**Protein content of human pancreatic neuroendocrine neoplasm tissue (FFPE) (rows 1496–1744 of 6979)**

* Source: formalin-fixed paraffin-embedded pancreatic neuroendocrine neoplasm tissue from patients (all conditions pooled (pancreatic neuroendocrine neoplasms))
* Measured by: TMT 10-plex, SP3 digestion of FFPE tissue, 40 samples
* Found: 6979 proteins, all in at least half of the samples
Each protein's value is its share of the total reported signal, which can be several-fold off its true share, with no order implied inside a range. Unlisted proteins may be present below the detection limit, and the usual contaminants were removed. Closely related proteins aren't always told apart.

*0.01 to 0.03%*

| gene | name |
| --- | --- |
| ABCB1 | ATP-dependent translocase ABCB1 |
| ABHD16A | Phosphatidylserine lipase ABHD16A |
| ACBD3 | Golgi resident protein GCP60 |
| ADIRF | Adipogenesis regulatory factor |
| ADPRS | ADP-ribosylhydrolase ARH3 |
| ADSS2 | Adenylosuccinate synthetase isozyme 2 |
| AGO2 | Protein argonaute-2 |
| AHCYL2 | Adenosylhomocysteinase 3 |
| ALDH4A1 | Delta-1-pyrroline-5-carboxylate dehydrogenase, mitochondrial |
| ANK3 | Ankyrin-3 |
| ANKFY1 | Rabankyrin-5 |
| ARFGAP3 | ADP-ribosylation factor GTPase-activating protein 3 |
| ARMCX2 | Armadillo repeat-containing X-linked protein 2 |
| ARPC1A | Actin-related protein 2/3 complex subunit 1A |
| ARPC5 | Actin-related protein 2/3 complex subunit 5 |
| ASPH | Aspartyl/asparaginyl beta-hydroxylase |
| ATP5F1E | ATP synthase F(1) complex subunit epsilon, mitochondrial |
| ATP6V1C1 | V-type proton ATPase subunit C 1 |
| ATP8A1 | Phospholipid-transporting ATPase IA |
| ATXN2 | Ataxin-2 |
| AZGP1 | Zinc-alpha-2-glycoprotein |
| BAZ1B | Tyrosine-protein kinase BAZ1B |
| BCAP29 | B-cell receptor-associated protein 29 |
| BPHL | Serine hydrolase BPHL |
| BPNT2 | Golgi-resident adenosine 3',5'-bisphosphate 3'-phosphatase |
| BROX | BRO1 domain-containing protein BROX |
| C6 | Complement component C6 |
| C8A | Complement component C8 alpha chain |
| CAP2 | Adenylyl cyclase-associated protein 2 |
| CAPG | Macrophage-capping protein |
| CBR4 | 3-oxoacyl-[acyl-carrier-protein] reductase |
| CBX3 | Chromobox protein homolog 3 |
| CC2D1A | Coiled-coil and C2 domain-containing protein 1A |
| CCS | Copper chaperone for superoxide dismutase |
| CDK5RAP3 | CDK5 regulatory subunit-associated protein 3 |
| CELF1 | CUGBP Elav-like family member 1 |
| CERT1 | Ceramide transfer protein |
| CLCC1 | Chloride channel CLIC-like protein 1 |
| COG1 | Conserved oligomeric Golgi complex subunit 1 |
| COG4 | Conserved oligomeric Golgi complex subunit 4 |
| COLGALT1 | Procollagen galactosyltransferase 1 |
| COMT | Catechol O-methyltransferase |
| COPG2 | Coatomer subunit gamma-2 |
| CPNE1 | Copine-1 |
| CPQ | Carboxypeptidase Q |
| CPSF1 | Cleavage and polyadenylation specificity factor subunit 1 |
| CPSF7 | Cleavage and polyadenylation specificity factor subunit 7 |
| CRIP1 | Cysteine-rich protein 1 |
| CTBP1 | C-terminal-binding protein 1 |
| CUL1 | Cullin-1 |
| CUL2 | Cullin-2 |
| CUL5 | Cullin-5 |
| DCTN4 | Dynactin subunit 4 |
| DDRGK1 | DDRGK domain-containing protein 1 |
| DENR | Density-regulated protein |
| DHRS4 | Dehydrogenase/reductase SDR family member 4 |
| DIDO1 | Death-inducer obliterator 1 |
| DNAJC7 | DnaJ homolog subfamily C member 7 |
| DNM1 | Dynamin-1 |
| DNPH1 | 5-hydroxymethyl-dUMP N-hydrolase |
| DPP4 | Dipeptidyl peptidase 4 |
| DUSP3 | Dual specificity protein phosphatase 3 |
| DYNC1LI1 | Cytoplasmic dynein 1 light intermediate chain 1 |
| DYNC1LI2 | Cytoplasmic dynein 1 light intermediate chain 2 |
| EIF4A2 | Eukaryotic initiation factor 4A-II |
| EMD | Emerin |
| EPB41 | Protein 4.1 |
| EPB41L1 | Band 4.1-like protein 1 |
| ETFDH | Electron transfer flavoprotein-ubiquinone oxidoreductase, mitochondrial |
| EXOC5 | Exocyst complex component 5 |
| EXOC7 | Exocyst complex component 7 |
| F2 | Prothrombin |
| FAM98B | Protein FAM98B |
| FBP1 | Fructose-1,6-bisphosphatase 1 |
| FKBP8 | Peptidyl-prolyl cis-trans isomerase FKBP8 |
| FTL | Ferritin light chain |
| FUS | RNA-binding protein FUS |
| G3BP1 | Ras GTPase-activating protein-binding protein 1 |
| GALNT2 | Polypeptide N-acetylgalactosaminyltransferase 2 |
| GAPVD1 | GTPase-activating protein and VPS9 domain-containing protein 1 |
| GATM | Glycine amidinotransferase, mitochondrial |
| GFUS | GDP-L-fucose synthase |
| GIT1 | ARF GTPase-activating protein GIT1 |
| GMPPA | Mannose-1-phosphate guanylyltransferase regulatory subunit alpha |
| GMPPB | Mannose-1-phosphate guanylyltransferase catalytic subunit beta |
| GMPR2 | GMP reductase 2 |
| GOLM2 | Protein GOLM2 |
| GPD1L | Glycerol-3-phosphate dehydrogenase 1-like protein |
| GPX3 | Glutathione peroxidase 3 |
| GRPEL1 | GrpE protein homolog 1, mitochondrial |
| GSTK1 | Glutathione S-transferase kappa 1 |
| HEBP1 | Heme-binding protein 1 |
| HIBADH | 3-hydroxyisobutyrate dehydrogenase, mitochondrial |
| HID1 | Protein HID1 |
| HIP1 | Huntingtin-interacting protein 1 |
| HLA-DRA | HLA class II histocompatibility antigen, DR alpha chain |
| HM13 | Signal peptide peptidase |
| HMGB2 | High mobility group protein B2 |
| HTATIP2 | Protein HTATIP2 |
| IGKV2D-28 | Immunoglobulin kappa variable 2D-28 |
| IK | Protein Red |
| IQGAP2 | Ras GTPase-activating-like protein IQGAP2 |
| ITGA6 | Integrin alpha-6 |
| ITGAV | Integrin alpha-V |
| JPT2 | Jupiter microtubule associated homolog 2 |
| KIF21A | Kinesin-like protein KIF21A |
| KIF3B | Kinesin-like protein KIF3B |
| LANCL1 | Glutathione S-transferase LANCL1 |
| LIMCH1 | LIM and calponin homology domains-containing protein 1 |
| LLGL2 | LLGL scribble cell polarity complex component 2 |
| MAT2B | Methionine adenosyltransferase 2 subunit beta |
| MFN2 | Mitofusin-2 |
| MLYCD | Malonyl-CoA decarboxylase, mitochondrial |
| MMRN2 | Multimerin-2 |
| MPST | 3-mercaptopyruvate sulfurtransferase |
| MRPL24 | Large ribosomal subunit protein uL24m |
| MRPS2 | Small ribosomal subunit protein uS2m |
| MUL1 | Mitochondrial ubiquitin ligase activator of NFKB 1 |
| MYBBP1A | Myb-binding protein 1A |
| NCKAP1 | Nck-associated protein 1 |
| NCOR2 | Nuclear receptor corepressor 2 |
| NDRG2 | Protein NDRG2 |
| NDUFA5 | NADH dehydrogenase [ubiquinone] 1 alpha subcomplex subunit 5 |
| NDUFS6 | NADH dehydrogenase [ubiquinone] iron-sulfur protein 6, mitochondrial |
| NDUFV1 | NADH dehydrogenase [ubiquinone] flavoprotein 1, mitochondrial |
| NEFL | Neurofilament light polypeptide |
| NEFM | Neurofilament medium polypeptide |
| NOP2 | 28S rRNA (cytosine(4447)-C(5))-methyltransferase |
| NTPCR | Cancer-related nucleoside-triphosphatase |
| NUP133 | Nuclear pore complex protein Nup133 |
| NUP153 | Nuclear pore complex protein Nup153 |
| NUP155 | Nuclear pore complex protein Nup155 |
| OGFR | Opioid growth factor receptor |
| PABPC4 | Polyadenylate-binding protein 4 |
| PAFAH1B1 | Platelet-activating factor acetylhydrolase IB subunit beta |
| PALM2AKAP2 | PALM2-AKAP2 fusion protein |
| PALS2 | Protein PALS2 |
| PCBD1 | Pterin-4-alpha-carbinolamine dehydratase |
| PDCD5 | Programmed cell death protein 5 |
| PDE4DIP | Myomegalin |
| PDHX | Pyruvate dehydrogenase protein X component, mitochondrial |
| PDK3 | [Pyruvate dehydrogenase (acetyl-transferring)] kinase isozyme 3, mitochondrial |
| PDLIM4 | PDZ and LIM domain protein 4 |
| PDLIM7 | PDZ and LIM domain protein 7 |
| PGM5 | Phosphoglucomutase-like protein 5 |
| PGP | Glycerol-3-phosphate phosphatase |
| PHGDH | D-3-phosphoglycerate dehydrogenase |
| PIP4K2C | Phosphatidylinositol 5-phosphate 4-kinase type-2 gamma |
| PITPNB | Phosphatidylinositol transfer protein beta isoform |
| PKN2 | Serine/threonine-protein kinase N2 |
| PLD3 | 5'-3' exonuclease PLD3 |
| PLOD3 | Multifunctional procollagen lysine hydroxylase and glycosyltransferase LH3 |
| PLPBP | Pyridoxal phosphate homeostasis protein |
| PM20D2 | Xaa-Arg dipeptidase |
| PNP | Purine nucleoside phosphorylase |
| PNPLA6 | Patatin-like phospholipase domain-containing protein 6 |
| PNPO | Pyridoxine-5'-phosphate oxidase |
| POLDIP3 | Polymerase delta-interacting protein 3 |
| PPIL1 | Peptidyl-prolyl cis-trans isomerase-like 1 |
| PPM1B | Protein phosphatase 1B |
| PPP1R12C | Protein phosphatase 1 regulatory subunit 12C |
| PPP1R7 | Protein phosphatase 1 regulatory subunit 7 |
| PPP1R9B | Neurabin-2 |
| PPP2R2A | Serine/threonine-protein phosphatase 2A 55 kDa regulatory subunit B alpha isoform |
| PRKAG1 | 5'-AMP-activated protein kinase subunit gamma-1 |
| PRKAR2B | cAMP-dependent protein kinase type II-beta regulatory subunit |
| PRMT1 | Protein arginine N-methyltransferase 1 |
| PRPF31 | U4/U6 small nuclear ribonucleoprotein Prp31 |
| PRPF4 | U4/U6 small nuclear ribonucleoprotein Prp4 |
| PSMB4 | Proteasome subunit beta type-4 |
| PSMD14 | 26S proteasome non-ATPase regulatory subunit 14 |
| PTGES2 | Prostaglandin E synthase 2 |
| PTMA | Prothymosin alpha |
| PTPRN2 | Receptor-type tyrosine-protein phosphatase N2 |
| PUM1 | Pumilio homolog 1 |
| PYGL | Glycogen phosphorylase, liver form |
| QSOX1 | Sulfhydryl oxidase 1 |
| RAB2A | Ras-related protein Rab-2A |
| RAB2B | Ras-related protein Rab-2B |
| RAB3A | Ras-related protein Rab-3A |
| RALA | Ras-related protein Ral-A |
| RBBP7 | Histone-binding protein RBBP7 |
| RCC1 | Regulator of chromosome condensation |
| RECQL | ATP-dependent DNA helicase Q1 |
| RHEB | GTP-binding protein Rheb |
| RNPEP | Aminopeptidase B |
| RPA2 | Replication protein A 32 kDa subunit |
| RPL37A | Large ribosomal subunit protein eL43 |
| RPS12 | Small ribosomal subunit protein eS12 |
| SART1 | U4/U6.U5 tri-snRNP-associated protein 1 |
| SCAMP1 | Secretory carrier-associated membrane protein 1 |
| SCIN | Scinderin |
| SEC13 | Protein SEC13 homolog |
| SEC61A1 | Protein transport protein Sec61 subunit alpha isoform 1 |
| SEL1L | Protein sel-1 homolog 1 |
| SERPINB9 | Serpin B9 |
| SH3GLB2 | Endophilin-B2 |
| SLC25A12 | Electrogenic aspartate/glutamate antiporter SLC25A12, mitochondrial |
| SLC25A24 | Mitochondrial adenyl nucleotide antiporter SLC25A24 |
| SNRPA1 | U2 small nuclear ribonucleoprotein A' |
| SNRPB2 | U2 small nuclear ribonucleoprotein B'' |
| SNRPF | Small nuclear ribonucleoprotein F |
| SNTB1 | Beta-1-syntrophin |
| SNTB2 | Beta-2-syntrophin |
| SNX27 | Sorting nexin-27 |
| SNX9 | Sorting nexin-9 |
| SORL1 | Sortilin-related receptor |
| SRC | Proto-oncogene tyrosine-protein kinase Src |
| SRSF5 | Serine/arginine-rich splicing factor 5 |
| STAU1 | Double-stranded RNA-binding protein Staufen homolog 1 |
| STT3B | Dolichyl-diphosphooligosaccharide--protein glycosyltransferase subunit STT3B |
| STX1A | Syntaxin-1A |
| SUGP2 | SURP and G-patch domain-containing protein 2 |
| SUOX | Sulfite oxidase, mitochondrial |
| SYAP1 | Synapse-associated protein 1 |
| SYNGR2 | Synaptogyrin-2 |
| SYNJ2BP | Synaptojanin-2-binding protein |
| SYP | Synaptophysin |
| TACC1 | Transforming acidic coiled-coil-containing protein 1 |
| TFRC | Transferrin receptor protein 1 |
| THUMPD1 | THUMP domain-containing protein 1 |
| TIMM44 | Mitochondrial import inner membrane translocase subunit TIM44 |
| TMEM263 | Transmembrane protein 263 |
| TNPO1 | Transportin-1 |
| TNS3 | Tensin-3 |
| TOM1 | Target of Myb1 membrane trafficking protein |
| TPT1 | Translationally-controlled tumor protein |
| TTLL12 | Tubulin--tyrosine ligase-like protein 12 |
| TTN | Titin |
| TXLNA | Alpha-taxilin |
| TXNRD2 | Thioredoxin reductase 2, mitochondrial |
| U2AF1 | Splicing factor U2AF 35 kDa subunit |
| UBE2O | (E3-independent) E2 ubiquitin-conjugating enzyme |
| UBE2V1 | Ubiquitin-conjugating enzyme E2 variant 1 |
| USP47 | Ubiquitin carboxyl-terminal hydrolase 47 |
| VAC14 | Protein VAC14 homolog |
| VASP | Vasodilator-stimulated phosphoprotein |
| VDAC3 | Non-selective voltage-gated ion channel VDAC3 |
| VPS33A | Vacuolar protein sorting-associated protein 33A |
| VPS45 | Vacuolar protein sorting-associated protein 45 |
| WASF2 | Actin-binding protein WASF2 |
| WBP11 | WW domain-binding protein 11 |
| WDR33 | pre-mRNA 3' end processing protein WDR33 |
| WDR82 | WD repeat-containing protein 82 |
| WRNIP1 | ATPase WRNIP1 |
| XRN2 | 5'-3' exoribonuclease 2 |
| ZC3H14 | Zinc finger CCCH domain-containing protein 14 |
| ZMPSTE24 | CAAX prenyl protease 1 homolog |
| ZNF326 | DBIRD complex subunit ZNF326 |